== Glycine max LOC100781504 – Coatomer subunit alpha ==

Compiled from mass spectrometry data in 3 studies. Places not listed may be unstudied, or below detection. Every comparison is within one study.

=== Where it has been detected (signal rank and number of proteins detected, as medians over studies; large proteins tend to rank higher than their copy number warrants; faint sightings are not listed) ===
radicle [rank 880 of 3100 (1 study)]
leaf [rank 1900 of 7200 (1 study)]
root [rank 2100 of 5500 (1 study)]